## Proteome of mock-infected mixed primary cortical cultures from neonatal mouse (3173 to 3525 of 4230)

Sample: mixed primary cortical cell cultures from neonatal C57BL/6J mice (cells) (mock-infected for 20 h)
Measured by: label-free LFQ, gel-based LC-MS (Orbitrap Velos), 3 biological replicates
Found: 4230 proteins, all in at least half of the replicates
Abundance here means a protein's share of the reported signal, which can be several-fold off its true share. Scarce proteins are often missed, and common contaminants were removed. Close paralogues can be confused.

| Gene | Description | Share (ppm) |
| --- | --- | --- |
| Znrd2 | Protein ZNRD2 | 7.3 |
| Osbpl2 | Oxysterol-binding protein-related protein 2 | 7.3 |
| Dynlrb2 | Dynein light chain roadblock-type 2 | 7.3 |
| Hs1bp3 | HCLS1-binding protein 3 | 7.3 |
| Sorbs1 | Sorbin and SH3 domain-containing protein 1 | 7.2 |
| Mrps21 | Small ribosomal subunit protein bS21m | 7.2 |
| Ift122 | Intraflagellar transport protein 122 homolog | 7.2 |
| Ergic3 | Endoplasmic reticulum-Golgi intermediate compartment protein 3 | 7.2 |
| S100b | Protein S100-B | 7.2 |
| Sh3gl1 | Endophilin-A2 | 7.2 |
| Fadd | FAS-associated death domain protein | 7.2 |
| Bcas1 | Breast carcinoma-amplified sequence 1 homolog | 7.2 |
| Arhgdib | Rho GDP-dissociation inhibitor 2 | 7.2 |
| Gcat | 2-amino-3-ketobutyrate coenzyme A ligase, mitochondrial | 7.2 |
| Ddr1 | Epithelial discoidin domain-containing receptor 1 | 7.1 |
| Ggct | Gamma-glutamylcyclotransferase | 7.1 |
| Qpctl | Glutaminyl-peptide cyclotransferase-like protein | 7.1 |
| Mcat | Malonyl-CoA-acyl carrier protein transacylase, mitochondrial | 7.1 |
| Pcbd1 | Pterin-4-alpha-carbinolamine dehydratase | 7.1 |
| Nme7 | Nucleoside diphosphate kinase homolog 7 | 7.1 |
| Washc4 | WASH complex subunit 4 | 7.1 |
| Paox | Peroxisomal N(1)-acetyl-spermine/spermidine oxidase | 7.1 |
| Cav1 | Caveolin-1 | 7.1 |
| Sh3pxd2b | SH3 and PX domain-containing protein 2B | 7.1 |
| Commd6 | COMM domain-containing protein 6 | 7.1 |
| Specc1l | Cytospin-A | 7.1 |
| Asap2 | Arf-GAP with SH3 domain, ANK repeat and PH domain-containing protein 2 | 7.1 |
| Qsox2 | Sulfhydryl oxidase 2 | 7 |
| Ptpn9 | Tyrosine-protein phosphatase non-receptor type 9 | 7 |
| Nup160 | Nuclear pore complex protein Nup160 | 7 |
| Zc3h7a | Zinc finger CCCH type containing 7 A | 7 |
| Cox20 | Cytochrome c oxidase assembly protein COX20, mitochondrial | 7 |
| Cwc27 | Spliceosome-associated protein CWC27 homolog | 7 |
| Usp11 | Ubiquitin carboxyl-terminal hydrolase 11 | 7 |
| Faah | Fatty-acid amide hydrolase 1 | 7 |
| Ndc1 | Nucleoporin NDC1 | 7 |
| Sypl1 | Synaptophysin-like protein 1 | 7 |
| Txndc15 | Thioredoxin domain-containing protein 15 | 7 |
| Slc25a51 | Mitochondrial nicotinamide adenine dinucleotide transporter SLC25A51 | 7 |
| Prkag1 | 5'-AMP-activated protein kinase subunit gamma-1 | 7 |
| Nudt7 | Peroxisomal coenzyme A diphosphatase NUDT7 | 7 |
| Ufl1 | E3 UFM1-protein ligase 1 | 7 |
| Rab32 | Ras-related protein Rab-32 | 7 |
| Keap1 | Kelch-like ECH-associated protein 1 | 6.9 |
| Clpp | ATP-dependent Clp protease proteolytic subunit, mitochondrial | 6.9 |
| Kdm3b | Lysine-specific demethylase 3B | 6.9 |
| Nop10 | H/ACA ribonucleoprotein complex subunit 3 | 6.9 |
| Cdk6 | Cyclin-dependent kinase 6 | 6.9 |
| Pi4k2a | Phosphatidylinositol 4-kinase type 2-alpha | 6.9 |
| Lmf1 | Lipase maturation factor 1 | 6.9 |
| Kiaa0319l | Dyslexia-associated protein KIAA0319-like protein | 6.9 |
| Las1l | Ribosomal biogenesis protein LAS1L | 6.9 |
| Sts | Steryl-sulfatase | 6.9 |
| Itm2b | Integral membrane protein 2B | 6.9 |
| Fam20b | Glycosaminoglycan xylosylkinase | 6.9 |
| Ppie | Peptidyl-prolyl cis-trans isomerase E | 6.9 |
| Snf8 | Vacuolar-sorting protein SNF8 | 6.8 |
| Epb41l1 | Band 4.1-like protein 1 | 6.8 |
| Golga4 | Golgin subfamily A member 4 | 6.8 |
| Rpp30 | Ribonuclease P protein subunit p30 | 6.8 |
| Ubxn4 | UBX domain-containing protein 4 | 6.8 |
| Wdr91 | WD repeat-containing protein 91 | 6.8 |
| Trim9 | E3 ubiquitin-protein ligase TRIM9 | 6.8 |
| Brcc3 | Lys-63-specific deubiquitinase BRCC36 | 6.8 |
| Akap12 | A-kinase anchor protein 12 | 6.8 |
| Plscr3 | Phospholipid scramblase 3 | 6.8 |
| Herc4 | Probable E3 ubiquitin-protein ligase HERC4 | 6.8 |
| Cntf | Ciliary neurotrophic factor | 6.8 |
| Pde1b | Dual specificity calcium/calmodulin-dependent 3',5'-cyclic nucleotide phosphodiesterase 1B | 6.8 |
| Ints3 | Integrator complex subunit 3 | 6.8 |
| Trappc11 | Trafficking protein particle complex subunit 11 | 6.8 |
| Prkca | Protein kinase C alpha type | 6.7 |
| Dtd2 | D-aminoacyl-tRNA deacylase 2 | 6.7 |
| Rptor | Regulatory-associated protein of mTOR | 6.7 |
| Dennd10 | DENN domain-containing protein 10 | 6.7 |
| Slc35b2 | Adenosine 3'-phospho 5'-phosphosulfate transporter 1 | 6.7 |
| Ppil2 | RING-type E3 ubiquitin-protein ligase PPIL2 | 6.7 |
| Bace1 | Beta-secretase 1 | 6.7 |
| Map7d1 | MAP7 domain-containing protein 1 | 6.7 |
| Gpaa1 | GPI-anchor transamidase component GPAA1 | 6.7 |
| Tmem106b | Transmembrane protein 106B | 6.7 |
| Plekha7 | Pleckstrin homology domain-containing family A member 7 | 6.7 |
| Zw10 | Centromere/kinetochore protein zw10 homolog | 6.7 |
| Cpsf4 | Cleavage and polyadenylation specificity factor subunit 4 | 6.7 |
| Hint3 | Adenosine 5'-monophosphoramidase HINT3 | 6.6 |
| Akt1 | RAC-alpha serine/threonine-protein kinase | 6.6 |
| Stard3nl | STARD3 N-terminal-like protein | 6.6 |
| Arhgap12 | Rho GTPase-activating protein 12 | 6.6 |
| Ppil4 | Peptidyl-prolyl cis-trans isomerase-like 4 | 6.6 |
| Osbpl9 | Oxysterol-binding protein-related protein 9 | 6.6 |
| Srrm1 | Serine/arginine repetitive matrix protein 1 | 6.6 |
| Rnf114 | E3 ubiquitin-protein ligase RNF114 | 6.6 |
| Pcyt2 | Ethanolamine-phosphate cytidylyltransferase | 6.6 |
| Drap1 | Dr1-associated corepressor | 6.6 |
| Cdk5rap3 | CDK5 regulatory subunit-associated protein 3 | 6.6 |
| Vamp7 | Vesicle-associated membrane protein 7 | 6.6 |
| Pip4p1 | Type 1 phosphatidylinositol 4,5-bisphosphate 4-phosphatase | 6.6 |
| Kif13b | Kinesin-like protein | 6.6 |
| Mark3 | MAP/microtubule affinity-regulating kinase 3 | 6.5 |
| Tex10 | Testis-expressed protein 10 | 6.5 |
| Sigmar1 | Sigma non-opioid intracellular receptor 1 | 6.5 |
| Ints11 | Integrator complex subunit 11 | 6.5 |
| Hspa14 | Heat shock 70 kDa protein 14 | 6.5 |
| Polb | DNA polymerase beta | 6.5 |
| Uaca | Uveal autoantigen with coiled-coil domains and ankyrin repeats | 6.5 |
| Eogt | EGF domain-specific O-linked N-acetylglucosamine transferase | 6.5 |
| Oxsm | 3-oxoacyl-[acyl-carrier-protein] synthase, mitochondrial | 6.4 |
| Ctc1 | CST complex subunit CTC1 | 6.4 |
| Tmtc3 | Protein O-mannosyl-transferase TMTC3 | 6.4 |
| Shoc2 | Leucine-rich repeat protein SHOC-2 | 6.4 |
| Cox7a1 | Cytochrome c oxidase subunit 7A1, mitochondrial | 6.4 |
| Mtmr9 | Myotubularin-related protein 9 | 6.4 |
| Triobp | TRIO and F-actin-binding protein | 6.4 |
| Psmg1 | Proteasome assembly chaperone 1 | 6.4 |
| Myo1b | Unconventional myosin-Ib | 6.4 |
| Sidt2 | SID1 transmembrane family member 2 | 6.4 |
| Septin10 | Septin-10 | 6.4 |
| Pdk3 | [Pyruvate dehydrogenase (acetyl-transferring)] kinase isozyme 3, mitochondrial | 6.4 |
| Kiaa2013 | Uncharacterized protein KIAA2013 | 6.3 |
| Eif2b3 | Translation initiation factor eIF2B subunit gamma | 6.3 |
| Gulp1 | PTB domain-containing engulfment adapter protein 1 | 6.3 |
| Ano10 | Anoctamin-10 | 6.3 |
| Ces1 | Liver carboxylesterase 1 | 6.3 |
| Fam91a1 | Protein FAM91A1 | 6.3 |
| Tmem205 | Transmembrane protein 205 | 6.3 |
| Rpl36a | Large ribosomal subunit protein eL42 | 6.3 |
| Pacs2 | Phosphofurin acidic cluster sorting protein 2 | 6.3 |
| Nf1 | Neurofibromin | 6.3 |
| Dhcr7 | 7-dehydrocholesterol reductase | 6.3 |
| Fam120c | Constitutive coactivator of PPAR-gamma-like protein 2 | 6.3 |
| Trmt1l | tRNA (guanine(27)-N(2))-dimethyltransferase | 6.3 |
| Hikeshi | Protein Hikeshi | 6.3 |
| Bckdhb | 2-oxoisovalerate dehydrogenase subunit beta, mitochondrial | 6.3 |
| Abca3 | Phospholipid-transporting ATPase ABCA3 | 6.2 |
| Hypk | Huntingtin-interacting protein K | 6.2 |
| Bet1 | BET1 homolog | 6.2 |
| Rps27l | Small ribosomal subunit protein eS27-like | 6.2 |
| Cetn2 | Centrin-2 | 6.2 |
| Arfgap2 | ADP-ribosylation factor GTPase-activating protein 2 | 6.2 |
| Clstn1 | Calsyntenin-1 | 6.2 |
| Brd2 | Bromodomain-containing protein 2 | 6.2 |
| Bacc1 | BPTF-associated chromatin complex component 1 | 6.2 |
| Fsd1l | FSD1-like protein | 6.2 |
| Glmp | Glycosylated lysosomal membrane protein | 6.2 |
| Morf4l2 | Mortality factor 4-like protein 2 | 6.2 |
| Kpna1 | Importin subunit alpha-5 | 6.2 |
| Ggact | Gamma-glutamylaminecyclotransferase | 6.2 |
| Aak1 | AP2-associated protein kinase 1 | 6.2 |
| Thoc3 | THO complex subunit 3 | 6.2 |
| Vars2 | Valine--tRNA ligase, mitochondrial | 6.2 |
| Prpf39 | Pre-mRNA-processing factor 39 | 6.2 |
| Ufsp2 | Ufm1-specific protease 2 | 6.1 |
| Atg2b | Autophagy-related protein 2 homolog B | 6.1 |
| Usp15 | Ubiquitin carboxyl-terminal hydrolase 15 | 6.1 |
| Ncbp2 | Nuclear cap-binding protein subunit 2 | 6.1 |
| Arl6 | ADP-ribosylation factor-like protein 6 | 6.1 |
| Mrpl3 | Large ribosomal subunit protein uL3m | 6.1 |
| Ilkap | Integrin-linked kinase-associated serine/threonine phosphatase 2C | 6.1 |
| Ptpn13 | Tyrosine-protein phosphatase non-receptor type 13 | 6.1 |
| Wasf2 | Actin-binding protein WASF2 | 6.1 |
| Slc8a1 | Sodium/calcium exchanger 1 | 6.1 |
| Acp6 | Lysophosphatidic acid phosphatase type 6 | 6.1 |
| Tiam2 | Rho guanine nucleotide exchange factor TIAM2 | 6.1 |
| Cdv3 | Protein CDV3 | 6.1 |
| Oscp1 | Protein OSCP1 | 6.1 |
| Champ1 | Chromosome alignment-maintaining phosphoprotein 1 | 6.1 |
| Trappc12 | Trafficking protein particle complex subunit 12 | 6 |
| Uqcc1 | Ubiquinol-cytochrome c reductase complex assembly factor 1 | 6 |
| Atg5 | Autophagy protein 5 | 6 |
| Sin3a | Paired amphipathic helix protein Sin3a | 6 |
| Elp2 | Elongator complex protein 2 | 6 |
| Acad11 | Acyl-CoA dehydrogenase family member 11 | 6 |
| Nolc1 | Nucleolar and coiled-body phosphoprotein 1 | 6 |
| Pum2 | Pumilio homolog 2 | 6 |
| Tma7 | Translation machinery-associated protein 7 | 6 |
| Ctso | Cathepsin O | 5.9 |
| Nudcd3 | NudC domain-containing protein 3 | 5.9 |
| Nemf | Ribosome quality control complex subunit NEMF | 5.9 |
| Phldb1 | Pleckstrin homology-like domain family B member 1 | 5.9 |
| Dck | Deoxycytidine kinase | 5.9 |
| Ngef | Ephexin-1 | 5.9 |
| Sirt5 | NAD-dependent protein deacylase sirtuin-5, mitochondrial | 5.9 |
| Pacsin1 | Protein kinase C and casein kinase substrate in neurons protein 1 | 5.8 |
| Gtf2e1 | General transcription factor IIE subunit 1 | 5.8 |
| Dsp | Desmoplakin | 5.8 |
| Txnl4a | Thioredoxin-like protein 4A | 5.8 |
| Synpr | Synaptoporin | 5.8 |
| Prrc2a | Protein PRRC2A | 5.8 |
| Kifc1 | Kinesin-like protein KIFC1 | 5.8 |
| Gamt | Guanidinoacetate N-methyltransferase | 5.8 |
| Slc25a23 | Mitochondrial adenyl nucleotide antiporter SLC25A23 | 5.7 |
| Tmed5 | Transmembrane emp24 domain-containing protein 5 | 5.7 |
| Ero1a | ERO1-like protein alpha | 5.7 |
| Rsph9 | Radial spoke head protein 9 homolog | 5.7 |
| Dctn6 | Dynactin subunit 6 | 5.7 |
| Mif4gd | MIF4G domain-containing protein | 5.7 |
| Leo1 | RNA polymerase-associated protein LEO1 | 5.7 |
| Eif2b5 | Translation initiation factor eIF2B subunit epsilon | 5.7 |
| Uck1 | Uridine-cytidine kinase 1 | 5.7 |
| Bbs2 | BBSome complex member BBS2 | 5.7 |
| Get1 | Guided entry of tail-anchored proteins factor 1 | 5.6 |
| Dhcr24 | Delta(24)-sterol reductase | 5.6 |
| Ttc5 | Tetratricopeptide repeat protein 5 | 5.6 |
| Mrpl47 | Large ribosomal subunit protein uL29m | 5.6 |
| Ece1 | Endothelin-converting enzyme 1 | 5.6 |
| Rhot2 | Mitochondrial Rho GTPase 2 | 5.6 |
| Mospd2 | Motile sperm domain-containing protein 2 | 5.6 |
| Nlgn3 | Neuroligin-3 | 5.6 |
| Ano6 | Anoctamin-6 | 5.6 |
| Map2k6 | Dual specificity mitogen-activated protein kinase kinase 6 | 5.6 |
| Gria1 | Glutamate receptor | 5.6 |
| Trim33 | E3 ubiquitin-protein ligase TRIM33 | 5.6 |
| Hmgcr | 3-hydroxy-3-methylglutaryl-coenzyme A reductase | 5.6 |
| Osbpl11 | Oxysterol-binding protein-related protein 11 | 5.6 |
| Yif1b | Protein YIF1B | 5.6 |
| Oard1 | ADP-ribose glycohydrolase OARD1 | 5.6 |
| Impdh1 | Inosine-5'-monophosphate dehydrogenase 1 | 5.6 |
| Ccdc51 | Mitochondrial potassium channel | 5.5 |
| Satb2 | DNA-binding protein SATB2 | 5.5 |
| Braf | Serine/threonine-protein kinase B-raf | 5.5 |
| Rassf2 | Ras association domain-containing protein 2 | 5.5 |
| Nudt5 | ADP-sugar pyrophosphatase | 5.5 |
| Ndufaf2 | NADH dehydrogenase [ubiquinone] 1 alpha subcomplex assembly factor 2 | 5.5 |
| Fbn1 | Fibrillin-1 | 5.5 |
| Abcf3 | ATP-binding cassette sub-family F member 3 | 5.5 |
| Pip4k2c | Phosphatidylinositol 5-phosphate 4-kinase type-2 gamma | 5.5 |
| Golga7 | Golgin subfamily A member 7 | 5.5 |
| Gfer | FAD-linked sulfhydryl oxidase ALR | 5.5 |
| Sh3bgrl2 | SH3 domain-binding glutamic acid-rich-like protein 2 | 5.4 |
| Lactb2 | Endoribonuclease LACTB2 | 5.4 |
| Celsr2 | Cadherin EGF LAG seven-pass G-type receptor 2 | 5.4 |
| Sra1 | Steroid receptor RNA activator 1 | 5.4 |
| Cald1 | Caldesmon 1 | 5.4 |
| Ctsh | Pro-cathepsin H | 5.4 |
| Phf2 | Lysine-specific demethylase PHF2 | 5.4 |
| Mgrn1 | E3 ubiquitin-protein ligase MGRN1 | 5.4 |
| Pym1 | Partner of Y14 and mago | 5.4 |
| Slc1a1 | Excitatory amino acid transporter 3 | 5.4 |
| Raver1 | Ribonucleoprotein PTB-binding 1 | 5.4 |
| Clpb | Mitochondrial disaggregase | 5.4 |
| Gstt1 | Glutathione S-transferase theta-1 | 5.4 |
| Ivns1abp | Influenza virus NS1A-binding protein homolog | 5.4 |
| Osmr | Oncostatin-M-specific receptor subunit beta | 5.4 |
| Cux1 | Homeobox protein cut-like 1 | 5.4 |
| Lrp1b | Low-density lipoprotein receptor-related protein 1B | 5.4 |
| Mocs3 | Adenylyltransferase and sulfurtransferase MOCS3 | 5.4 |
| Ccdc134 | Coiled-coil domain-containing protein 134 | 5.4 |
| Gadd45gip1 | Large ribosomal subunit protein mL64 | 5.4 |
| Dmac2l | ATP synthase subunit s, mitochondrial | 5.4 |
| Cdh10 | Cadherin-10 | 5.3 |
| Rabgef1 | Rab5 GDP/GTP exchange factor | 5.3 |
| Natd1 | Protein NATD1 | 5.3 |
| Rab33b/Rab33a | Ras-related protein Rab-33B | 5.3 |
| Inpp5a | Inositol polyphosphate-5-phosphatase A | 5.3 |
| Nhlrc2 | NHL repeat-containing protein 2 | 5.3 |
| Poldip3 | Polymerase delta-interacting protein 3 | 5.3 |
| Zc3h4 | Zinc finger CCCH domain-containing protein 4 | 5.3 |
| Myadm | Myeloid-associated differentiation marker | 5.3 |
| Entpd6 | Ectonucleoside triphosphate diphosphohydrolase 6 | 5.3 |
| Gng10 | Guanine nucleotide-binding protein G(I)/G(S)/G(O) subunit gamma-10 | 5.3 |
| Tacc2 | Transforming acidic coiled-coil-containing protein 2 | 5.3 |
| Ugt8 | 2-hydroxyacylsphingosine 1-beta-galactosyltransferase | 5.3 |
| Iqgap3 | IQ motif containing GTPase activating protein 3 | 5.3 |
| Pdcl3 | Phosducin-like protein 3 | 5.3 |
| Mrto4 | mRNA turnover protein 4 homolog | 5.3 |
| Epha4 | Ephrin type-A receptor 4 | 5.3 |
| Commd8 | COMM domain-containing protein 8 | 5.3 |
| Crnkl1 | Crooked neck-like protein 1 | 5.2 |
| Map3k20 | Mitogen-activated protein kinase kinase kinase 20 | 5.2 |
| Stam2 | Signal transducing adapter molecule 2 | 5.2 |
| Atrn | Attractin | 5.2 |
| Eef1akmt1 | EEF1A lysine methyltransferase 1 | 5.2 |
| Smad2 | Mothers against decapentaplegic homolog 2 | 5.2 |
| Kctd17 | Potassium channel tetramerisation domain containing 17 | 5.2 |
| Fmo1 | Flavin-containing monooxygenase 1 | 5.2 |
| Retreg3 | Reticulophagy regulator 3 | 5.2 |
| Gtf3c1 | General transcription factor 3C polypeptide 1 | 5.2 |
| Ptrh1 | Probable peptidyl-tRNA hydrolase | 5.2 |
| Edem3 | ER degradation-enhancing alpha-mannosidase-like protein 3 | 5.2 |
| Scyl2 | SCY1-like protein 2 | 5.2 |
| Trappc2 | Trafficking protein particle complex subunit 2 | 5.2 |
| Ccdc88c | Protein Daple | 5.1 |
| Ttc19 | Tetratricopeptide repeat protein 19, mitochondrial | 5.1 |
| Sptlc2 | Serine palmitoyltransferase 2 | 5.1 |
| Zc3hc1 | Zinc finger C3HC-type protein 1 | 5.1 |
| Tenm2 | Teneurin-2 | 5.1 |
| Pdzd11 | PDZ domain-containing protein 11 | 5.1 |
| Slc30a9 | Proton-coupled zinc antiporter SLC30A9, mitochondrial | 5.1 |
| Nucb2 | Nucleobindin-2 | 5.1 |
| Ppig | Peptidyl-prolyl cis-trans isomerase G | 5.1 |
| Sdk2 | Protein sidekick-2 | 5.1 |
| Ppp4r2 | Serine/threonine-protein phosphatase 4 regulatory subunit 2 | 5.1 |
| Cybc1 | Cytochrome b-245 chaperone 1 | 5.1 |
| Atg7 | Ubiquitin-like modifier-activating enzyme ATG7 | 5.1 |
| Cd180 | CD180 antigen | 5.1 |
| Katnb1 | Katanin p80 WD40 repeat-containing subunit B1 | 5.1 |
| Aig1 | Androgen-induced gene 1 protein | 5.1 |
| Ddi2 | Protein DDI1 homolog 2 | 5.1 |
| Arih2 | E3 ubiquitin-protein ligase ARIH2 | 5 |
| Hccs | Holocytochrome c-type synthase | 5 |
| Prrc2c | Protein PRRC2C | 5 |
| Phkb | Phosphorylase b kinase regulatory subunit beta | 5 |
| Slmap | Sarcolemmal membrane-associated protein | 5 |
| Vcpip1 | Deubiquitinating protein VCPIP1 | 5 |
| Hectd4 | HECT domain E3 ubiquitin protein ligase 4 | 5 |
| Mpv17 | Mitochondrial inner membrane protein Mpv17 | 5 |
| Acot11 | Acyl-coenzyme A thioesterase 11 | 5 |
| Nudt14 | Uridine diphosphate glucose pyrophosphatase NUDT14 | 5 |
| Gucy1a1 | Guanylate cyclase soluble subunit alpha-1 | 5 |
| Esyt2 | Extended synaptotagmin-2 | 5 |
| Rbm6 | RNA binding motif protein 6 | 5 |
| Tcirg1 | V-type proton ATPase subunit a | 5 |
| Jam3 | Junctional adhesion molecule C | 5 |
| Ccdc91 | Coiled-coil domain-containing protein 91 | 5 |
| Mob2 | MOB kinase activator 2 | 5 |
| Gab1 | GRB2-associated-binding protein 1 | 5 |
| Rnaseh2c | Ribonuclease H2 subunit C | 5 |
| Yrdc | Threonylcarbamoyl-AMP synthase | 5 |
| Fxr2 | FMR1 autosomal homolog 2 | 5 |
| Dpp9 | Dipeptidyl peptidase 9 | 5 |
| Med18 | Mediator of RNA polymerase II transcription subunit 18 | 5 |
| Pus7 | Pseudouridylate synthase 7 homolog | 5 |
| Wdr37 | WD repeat-containing protein 37 | 5 |
| Tcp11l1 | T-complex protein 11-like protein 1 | 4.9 |
| Galc | Galactocerebrosidase | 4.9 |
| Rpf2 | Ribosome production factor 2 homolog | 4.9 |
| Dmxl2 | DmX-like protein 2 | 4.9 |
| Scrn3 | Secernin-3 | 4.9 |
| Rnaseh2a | Ribonuclease H2 subunit A | 4.9 |
| Pycr1 | Pyrroline-5-carboxylate reductase 1, mitochondrial | 4.9 |
| Ergic2 | Endoplasmic reticulum-Golgi intermediate compartment protein 2 | 4.9 |
| Sfr1 | Swi5-dependent recombination DNA repair protein 1 homolog | 4.9 |
| Rigi | Antiviral innate immune response receptor RIG-I | 4.9 |
| Xxylt1 | Xyloside xylosyltransferase 1 | 4.9 |
| Rela | Transcription factor p65 | 4.8 |
| Nle1 | Notchless protein homolog 1 | 4.8 |
| Pdk2 | [Pyruvate dehydrogenase (acetyl-transferring)] kinase isozyme 2, mitochondrial | 4.8 |
| Cant1 | Soluble calcium-activated nucleotidase 1 | 4.8 |
| Mrps24 | Small ribosomal subunit protein uS3m | 4.8 |
| Pgm5 | Phosphoglucomutase-like protein 5 | 4.8 |
| Cdk7 | Cyclin-dependent kinase 7 | 4.8 |
| Dhrs13 | Dehydrogenase/reductase SDR family member 13 | 4.8 |
| Frg1 | Protein FRG1 | 4.8 |
| Stk38 | Serine/threonine-protein kinase 38 | 4.8 |
| Dars2 | Aspartate--tRNA ligase, mitochondrial | 4.8 |
| Dock4 | Dedicator of cytokinesis protein 4 | 4.8 |
| Dhx32 | Putative pre-mRNA-splicing factor ATP-dependent RNA helicase DHX32 | 4.8 |
| Gnptab | N-acetylglucosamine-1-phosphotransferase subunits alpha/beta | 4.8 |
| Manbal | Protein MANBAL | 4.8 |
| Aox1 | Aldehyde oxidase 1 | 4.8 |
| Wdr36 | WD repeat domain 36 | 4.8 |
| Rab12 | Ras-related protein Rab-12 | 4.8 |
| Ssr3 | Translocon-associated protein subunit gamma | 4.7 |